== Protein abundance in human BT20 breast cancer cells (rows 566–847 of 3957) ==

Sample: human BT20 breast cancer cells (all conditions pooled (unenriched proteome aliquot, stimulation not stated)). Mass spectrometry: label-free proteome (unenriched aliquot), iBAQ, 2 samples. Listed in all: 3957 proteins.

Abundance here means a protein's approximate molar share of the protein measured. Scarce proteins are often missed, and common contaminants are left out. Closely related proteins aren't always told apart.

Gene name	Protein name	Amount (%)	Found in
SNRPD2	Small nuclear ribonucleoprotein Sm D2	0.033	2/2
YWHAH	14-3-3 protein eta	0.033	2/2
FAH	Fumarylacetoacetase	0.033	2/2
USP14	Ubiquitin carboxyl-terminal hydrolase 14	0.033	2/2
PTPN6	Tyrosine-protein phosphatase non-receptor type 6	0.033	2/2
GARS1	Glycine--tRNA ligase	0.033	2/2
MAT2A	S-adenosylmethionine synthase isoform type-2	0.033	2/2
MCTS1	Malignant T-cell-amplified sequence 1	0.033	2/2
CMPK1	UMP-CMP kinase	0.033	2/2
COX5B	Cytochrome c oxidase subunit 5B, mitochondrial	0.033	2/2
UBE2H	Ubiquitin-conjugating enzyme E2 H	0.032	2/2
NAPA	Alpha-soluble NSF attachment protein	0.032	2/2
SURF4	Surfeit locus protein 4	0.032	2/2
PFDN5	Prefoldin subunit 5	0.032	2/2
UQCRQ	Cytochrome b-c1 complex subunit 8	0.032	2/2
TOLLIP	Toll-interacting protein	0.032	2/2
RDX	Radixin	0.032	2/2
CAPRIN1	Caprin-1	0.032	2/2
NSUN2	RNA cytosine C(5)-methyltransferase NSUN2	0.032	2/2
VPS26A	Vacuolar protein sorting-associated protein 26A	0.032	2/2
ATOX1	Copper transport protein ATOX1	0.032	2/2
ARFIP1	Arfaptin-1	0.032	2/2
SRSF2	Serine/arginine-rich splicing factor 2	0.032	2/2
PSMD14	26S proteasome non-ATPase regulatory subunit 14	0.032	2/2
CBR3	Carbonyl reductase [NADPH] 3	0.032	2/2
HNRNPH1	Heterogeneous nuclear ribonucleoprotein H	0.032	2/2
AIMP2	Aminoacyl tRNA synthase complex-interacting multifunctional protein 2	0.032	2/2
PAIP1	Polyadenylate-binding protein-interacting protein 1	0.032	2/2
NAP1L1	Nucleosome assembly protein 1-like 1	0.031	2/2
RNPEP	Aminopeptidase B	0.031	2/2
RPS6	Small ribosomal subunit protein eS6	0.031	2/2
ERO1A	ERO1-like protein alpha	0.031	2/2
NAP1L4	Nucleosome assembly protein 1-like 4	0.031	2/2
DNAJA2	DnaJ homolog subfamily A member 2	0.031	2/2
COX6C	Cytochrome c oxidase subunit 6C	0.031	2/2
BCAP31	B-cell receptor-associated protein 31	0.031	2/2
COMT	Catechol O-methyltransferase	0.031	2/2
KHDRBS1	KH domain-containing, RNA-binding, signal transduction-associated protein 1	0.031	2/2
UBB	Ubiquitin-60S ribosomal protein L40	0.031	2/2
ATP5PD	ATP synthase peripheral stalk subunit d, mitochondrial	0.031	2/2
MUC1	Mucin-1	0.03	2/2
PCMT1	Protein-L-isoaspartate(D-aspartate) O-methyltransferase	0.03	2/2
CYRIB	CYFIP-related Rac1 interactor B	0.03	2/2
UGP2	UTP--glucose-1-phosphate uridylyltransferase	0.03	2/2
MTPN	Myotrophin	0.03	2/2
MCM7	DNA replication licensing factor MCM7	0.03	2/2
LMAN2	Vesicular integral-membrane protein VIP36	0.03	2/2
LGALS3BP	Galectin-3-binding protein	0.03	2/2
RNH1	Ribonuclease inhibitor	0.03	2/2
NUDT21	Cleavage and polyadenylation specificity factor subunit 5	0.03	2/2
PSMC5	26S proteasome regulatory subunit 8	0.03	2/2
THEM6	Protein THEM6	0.03	2/2
ARPC5L	Actin-related protein 2/3 complex subunit 5-like protein	0.03	2/2
PMVK	Phosphomevalonate kinase	0.03	2/2
ELAVL1	ELAV-like protein 1	0.029	2/2
COPS8	COP9 signalosome complex subunit 8	0.029	2/2
STAT1	Signal transducer and activator of transcription 1-alpha/beta	0.029	2/2
LSM2	U6 snRNA-associated Sm-like protein LSm2	0.029	2/2
VPS35	Vacuolar protein sorting-associated protein 35	0.029	2/2
TRIM28	Transcription intermediary factor 1-beta	0.029	2/2
DYNC1H1	Cytoplasmic dynein 1 heavy chain 1	0.029	2/2
SKP1	S-phase kinase-associated protein 1	0.029	2/2
PFKL	ATP-dependent 6-phosphofructokinase, liver type	0.029	2/2
SLC25A11	Mitochondrial 2-oxoglutarate/malate carrier protein	0.029	2/2
TRAP1	Heat shock protein 75 kDa, mitochondrial	0.029	2/2
ALDH9A1	4-trimethylaminobutyraldehyde dehydrogenase	0.029	2/2
PSMD7	26S proteasome non-ATPase regulatory subunit 7	0.029	2/2
SHMT1	Serine hydroxymethyltransferase, cytosolic	0.028	2/2
PPA2	Inorganic pyrophosphatase 2, mitochondrial	0.028	2/2
EIF2S1	Eukaryotic translation initiation factor 2 subunit 1	0.028	2/2
ITPA	Inosine triphosphate pyrophosphatase	0.028	2/2
NSFL1C	NSFL1 cofactor p47	0.028	2/2
PSMB7	Proteasome subunit beta type-7	0.028	2/2
VAPA	Vesicle-associated membrane protein-associated protein A	0.028	2/2
COPB2	Coatomer subunit beta'	0.028	2/2
COX4I1	Cytochrome c oxidase subunit 4 isoform 1, mitochondrial	0.028	2/2
PSMB10	Proteasome subunit beta type-10	0.028	2/2
PRPF19	Pre-mRNA-processing factor 19	0.028	2/2
FIS1	Mitochondrial fission 1 protein	0.028	2/2
GET3	ATPase GET3	0.028	2/2
SH3BGRL3	SH3 domain-binding glutamic acid-rich-like protein 3	0.027	2/2
BTF3	Transcription factor BTF3	0.027	2/2
MTAP	S-methyl-5'-thioadenosine phosphorylase	0.027	2/2
AIMP1	Aminoacyl tRNA synthase complex-interacting multifunctional protein 1	0.027	2/2
PGM1	Phosphoglucomutase-1	0.027	2/2
MOB1A	MOB kinase activator 1A	0.027	2/2
COPA	Coatomer subunit alpha	0.027	2/2
ENSA	Alpha-endosulfine	0.027	2/2
TOMM22	Mitochondrial import receptor subunit TOM22 homolog	0.027	2/2
PREP	Prolyl endopeptidase	0.027	2/2
NDUFA5	NADH dehydrogenase [ubiquinone] 1 alpha subcomplex subunit 5	0.027	2/2
SUCLG2	Succinate--CoA ligase [GDP-forming] subunit beta, mitochondrial	0.027	2/2
LASP1	LIM and SH3 domain protein 1	0.027	2/2
UBE2L3	Ubiquitin-conjugating enzyme E2 L3	0.027	2/2
ETF1	Eukaryotic peptide chain release factor subunit 1	0.027	2/2
POR	NADPH--cytochrome P450 reductase	0.027	2/2
H3-7/H3-5/H3C15/…	Histone H3-7	0.027	2/2
DLD	Dihydrolipoyl dehydrogenase, mitochondrial	0.026	2/2
VIM	Vimentin	0.026	2/2
IPO7	Importin-7	0.026	2/2
EIF6	Eukaryotic translation initiation factor 6	0.026	2/2
NIPSNAP1	Protein NipSnap homolog 1	0.026	2/2
ARPC5	Actin-related protein 2/3 complex subunit 5	0.026	2/2
SF3B3	Splicing factor 3B subunit 3	0.026	2/2
LSM8	U6 snRNA-associated Sm-like protein LSm8	0.026	2/2
PSMD2	26S proteasome non-ATPase regulatory subunit 2	0.026	2/2
YARS1	Tyrosine--tRNA ligase, cytoplasmic	0.026	2/2
TWF1	Twinfilin-1	0.026	2/2
UBQLN1	Ubiquilin-1	0.026	2/2
ARF5	ADP-ribosylation factor 5	0.026	2/2
RCN2	Reticulocalbin-2	0.026	2/2
LYPLA1	Acyl-protein thioesterase 1	0.026	2/2
RPS15	Small ribosomal subunit protein uS19	0.026	2/2
RAB1A	Ras-related protein Rab-1A	0.026	2/2
MAP2K2	Dual specificity mitogen-activated protein kinase kinase 2	0.026	2/2
ARPC1B	Actin-related protein 2/3 complex subunit 1B	0.026	2/2
MIX23	Protein MIX23	0.026	2/2
RANBP1	Ran-specific GTPase-activating protein	0.026	2/2
ATP5MK	ATP synthase F(0) complex subunit k, mitochondrial	0.025	2/2
MCCC2	Methylcrotonoyl-CoA carboxylase beta chain, mitochondrial	0.025	2/2
PSMC2	26S proteasome regulatory subunit 7	0.025	2/2
APEH	Acylamino-acid-releasing enzyme	0.025	2/2
GSN	Gelsolin	0.025	2/2
PSMC1	26S proteasome regulatory subunit 4	0.025	2/2
CD63	CD63 antigen	0.025	2/2
GFPT1	Glutamine--fructose-6-phosphate aminotransferase [isomerizing] 1	0.025	2/2
HNRNPH3	Heterogeneous nuclear ribonucleoprotein H3	0.025	2/2
ERGIC1	Endoplasmic reticulum-Golgi intermediate compartment protein 1	0.025	2/2
DHCR24	Delta(24)-sterol reductase	0.025	2/2
CBX3	Chromobox protein homolog 3	0.025	2/2
EIF3M	Eukaryotic translation initiation factor 3 subunit M	0.025	2/2
DCTN2	Dynactin subunit 2	0.025	2/2
S100A13	Protein S100-A13	0.025	2/2
SLC1A5	Neutral amino acid transporter B(0)	0.025	2/2
BANF1	Barrier-to-autointegration factor	0.025	2/2
SUMO1	Small ubiquitin-related modifier 1	0.025	2/2
HSD17B12	Very-long-chain 3-oxoacyl-CoA reductase	0.025	2/2
GNG12	Guanine nucleotide-binding protein G(I)/G(S)/G(O) subunit gamma-12	0.025	1/2
ASPH	Aspartyl/asparaginyl beta-hydroxylase	0.025	2/2
CDC37	Hsp90 co-chaperone Cdc37	0.025	2/2
PSMC6	26S proteasome regulatory subunit 10B	0.025	2/2
GOT1	Aspartate aminotransferase, cytoplasmic	0.025	2/2
TIMM50	Mitochondrial import inner membrane translocase subunit TIM50	0.025	2/2
GLOD4	Glyoxalase domain-containing protein 4	0.025	2/2
ADSS2	Adenylosuccinate synthetase isozyme 2	0.025	2/2
COPB1	Coatomer subunit beta	0.025	2/2
GGCT	Gamma-glutamylcyclotransferase	0.024	2/2
SNX3	Sorting nexin-3	0.024	2/2
DDX5	Probable ATP-dependent RNA helicase DDX5	0.024	2/2
ANXA11	Annexin A11	0.024	2/2
RPRD1B	Regulation of nuclear pre-mRNA domain-containing protein 1B	0.024	2/2
GMPS	GMP synthase [glutamine-hydrolyzing]	0.024	2/2
GART	Trifunctional purine biosynthetic protein adenosine-3	0.024	2/2
ACAT2	Acetyl-CoA acetyltransferase, cytosolic	0.024	2/2
EIF3B	Eukaryotic translation initiation factor 3 subunit B	0.024	2/2
SEC13	Protein SEC13 homolog	0.024	2/2
GSPT1	Eukaryotic peptide chain release factor GTP-binding subunit ERF3A	0.024	2/2
EIF3K	Eukaryotic translation initiation factor 3 subunit K	0.024	2/2
EPRS1	Bifunctional glutamate/proline--tRNA ligase	0.024	2/2
HDAC2	Histone deacetylase 2	0.024	2/2
RPL30	Large ribosomal subunit protein eL30	0.024	2/2
ARHGAP1	Rho GTPase-activating protein 1	0.024	2/2
HIBCH	3-hydroxyisobutyryl-CoA hydrolase, mitochondrial	0.024	2/2
ARCN1	Coatomer subunit delta	0.023	2/2
NIPSNAP2	Protein NipSnap homolog 2	0.023	2/2
STOML2	Stomatin-like protein 2, mitochondrial	0.023	2/2
HK1	Hexokinase-1	0.023	2/2
PFDN1	Prefoldin subunit 1	0.023	2/2
FAM162A	Protein FAM162A	0.023	2/2
YBX3	Y-box-binding protein 3	0.023	2/2
PDCD6IP	Programmed cell death 6-interacting protein	0.023	2/2
IMMT	MICOS complex subunit MIC60	0.023	2/2
PSMD12	26S proteasome non-ATPase regulatory subunit 12	0.023	2/2
HAT1	Histone acetyltransferase type B catalytic subunit	0.023	2/2
SDHA	Succinate dehydrogenase [ubiquinone] flavoprotein subunit, mitochondrial	0.023	2/2
PCYOX1	Prenylcysteine oxidase 1	0.023	2/2
PRDX4	Peroxiredoxin-4	0.023	2/2
ECI1	Enoyl-CoA delta isomerase 1, mitochondrial	0.023	2/2
IARS2	Isoleucine--tRNA ligase, mitochondrial	0.023	2/2
KHSRP	Far upstream element-binding protein 2	0.023	2/2
SNRPA	U1 small nuclear ribonucleoprotein A	0.023	2/2
EIF2S2	Eukaryotic translation initiation factor 2 subunit 2	0.023	2/2
ATP1B1	Sodium/potassium-transporting ATPase subunit beta-1	0.023	2/2
PTGR2	Prostaglandin reductase 2	0.023	2/2
RAB18	Ras-related protein Rab-18	0.023	2/2
TOMM40	Mitochondrial import receptor subunit TOM40 homolog	0.022	2/2
SUCLG1	Succinate--CoA ligase [ADP/GDP-forming] subunit alpha, mitochondrial	0.022	2/2
ERLIN2	Erlin-2	0.022	2/2
PTPA	Serine/threonine-protein phosphatase 2A activator	0.022	2/2
RPE/RPEL1	Ribulose-phosphate 3-epimerase	0.022	2/2
NAE1	NEDD8-activating enzyme E1 regulatory subunit	0.022	2/2
HINT2	Adenosine 5'-monophosphoramidase HINT2	0.022	2/2
COPS5	COP9 signalosome complex subunit 5	0.022	2/2
VDAC3	Non-selective voltage-gated ion channel VDAC3	0.022	2/2
GPD2	Glycerol-3-phosphate dehydrogenase, mitochondrial	0.022	2/2
CUTA	Protein CutA	0.022	2/2
LIN7C	Protein lin-7 homolog C	0.022	2/2
UMPS	Uridine 5'-monophosphate synthase	0.022	2/2
S100A14	Protein S100-A14	0.022	2/2
GSR	Glutathione reductase, mitochondrial	0.021	2/2
PRKDC	DNA-dependent protein kinase catalytic subunit	0.021	2/2
XPO1	Exportin-1	0.021	2/2
LSM5	U6 snRNA-associated Sm-like protein LSm5	0.021	2/2
PRMT1	Protein arginine N-methyltransferase 1	0.021	2/2
PDAP1	28 kDa heat- and acid-stable phosphoprotein	0.021	2/2
PSAT1	Phosphoserine aminotransferase	0.021	2/2
COPS2	COP9 signalosome complex subunit 2	0.021	2/2
SDHB	Succinate dehydrogenase [ubiquinone] iron-sulfur subunit, mitochondrial	0.021	2/2
MYO1C	Unconventional myosin-Ic	0.021	2/2
PSMD4	26S proteasome non-ATPase regulatory subunit 4	0.021	2/2
DLST	Dihydrolipoyllysine-residue succinyltransferase component of 2-oxoglutarate dehydrogenase complex, mitochondrial	0.021	2/2
TAX1BP3	Tax1-binding protein 3	0.021	2/2
ACLY	ATP-citrate synthase	0.021	2/2
BZW1	eIF5-mimic protein 2	0.021	2/2
DDX6	Probable ATP-dependent RNA helicase DDX6	0.021	2/2
DHX9	ATP-dependent RNA helicase A	0.021	2/2
BUB3	Mitotic checkpoint protein BUB3	0.021	2/2
COPS4	COP9 signalosome complex subunit 4	0.021	2/2
TIMM13	Mitochondrial import inner membrane translocase subunit Tim13	0.021	2/2
RHEB	GTP-binding protein Rheb	0.021	2/2
ATP5ME	ATP synthase F(0) complex subunit e, mitochondrial	0.021	2/2
CORO1B	Coronin-1B	0.021	2/2
PFN2	Profilin-2	0.021	2/2
STON2	Stonin-2	0.021	2/2
DDX3X/DDX3Y	ATP-dependent RNA helicase DDX3X	0.021	2/2
PSMC3	26S proteasome regulatory subunit 6A	0.021	2/2
YIPF5	Protein YIPF5	0.021	2/2
SERBP1	SERPINE1 mRNA-binding protein 1	0.021	2/2
PSMD6	26S proteasome non-ATPase regulatory subunit 6	0.021	2/2
ANXA7	Annexin A7	0.021	2/2
PRRC1	Protein PRRC1	0.02	2/2
IDH3A	Isocitrate dehydrogenase [NAD] subunit alpha, mitochondrial	0.02	2/2
URM1	Ubiquitin-related modifier 1	0.02	2/2
MYADM	Myeloid-associated differentiation marker	0.02	2/2
PPIC	Peptidyl-prolyl cis-trans isomerase C	0.02	2/2
LRRC47	Leucine-rich repeat-containing protein 47	0.02	2/2
PSMD3	26S proteasome non-ATPase regulatory subunit 3	0.02	2/2
GLS	Glutaminase kidney isoform, mitochondrial	0.02	2/2
ATP5MF	ATP synthase F(0) complex subunit f, mitochondrial	0.02	2/2
ANXA3	Annexin A3	0.02	2/2
SRSF6	Serine/arginine-rich splicing factor 6	0.02	2/2
PPP2CA/PPP2CB	Serine/threonine-protein phosphatase 2A catalytic subunit alpha isoform	0.02	2/2
ATP5PB	ATP synthase peripheral stalk subunit b, mitochondrial	0.02	2/2
G3BP2	Ras GTPase-activating protein-binding protein 2	0.02	2/2
CSDE1	Cold shock domain-containing protein E1	0.02	2/2
NDRG3	Protein NDRG3	0.02	2/2
SULT2B1	Sulfotransferase 2B1	0.02	2/2
LTA4H	Leukotriene A-4 hydrolase	0.02	2/2
YKT6	Synaptobrevin homolog YKT6	0.02	2/2
EBP	3-beta-hydroxysteroid-Delta(8),Delta(7)-isomerase	0.02	2/2
AP1S1	AP-1 complex subunit sigma-1A	0.02	2/2
NAA50	N-alpha-acetyltransferase 50	0.019	2/2
EIF4A3	Eukaryotic initiation factor 4A-III	0.019	2/2
CBFB	Core-binding factor subunit beta	0.019	2/2
ELOC	Elongin-C	0.019	2/2
DAZAP1	DAZ-associated protein 1	0.019	2/2
NHERF1	Na(+)/H(+) exchange regulatory cofactor NHE-RF1	0.019	2/2
PPP1R7	Protein phosphatase 1 regulatory subunit 7	0.019	2/2
EIF4A2	Eukaryotic initiation factor 4A-II	0.019	2/2
LARS1	Leucine--tRNA ligase, cytoplasmic	0.019	2/2
PEF1	Peflin	0.019	2/2
SCAMP1	Secretory carrier-associated membrane protein 1	0.019	2/2
DDB1	DNA damage-binding protein 1	0.019	2/2
DPY30	Protein dpy-30 homolog	0.019	2/2
MBOAT7	Membrane-bound acylglycerophosphatidylinositol O-acyltransferase MBOAT7	0.019	2/2
MCM3	DNA replication licensing factor MCM3	0.019	2/2
ALYREF	THO complex subunit 4	0.019	2/2
DHX15	ATP-dependent RNA helicase DHX15	0.019	2/2
CHMP4B	Charged multivesicular body protein 4b	0.019	2/2
PSPC1	Paraspeckle component 1	0.019	2/2
NUP214	Nuclear pore complex protein Nup214	0.019	2/2
SCOC	Short coiled-coil protein	0.019	2/2
AP1G1	AP-1 complex subunit gamma-1	0.019	2/2
TSFM	Elongation factor Ts, mitochondrial	0.019	2/2
FDPS	Farnesyl pyrophosphate synthase	0.019	2/2
UBE2G1	Ubiquitin-conjugating enzyme E2 G1	0.019	2/2
RTN4	Reticulon-4	0.018	2/2
ACOX1	Peroxisomal acyl-coenzyme A oxidase 1	0.018	2/2
CAPZA2	F-actin-capping protein subunit alpha-2	0.018	2/2
SLIRP	SRA stem-loop-interacting RNA-binding protein, mitochondrial	0.018	2/2
MAPK1	Mitogen-activated protein kinase 1	0.018	2/2
PICALM	Phosphatidylinositol-binding clathrin assembly protein	0.018	2/2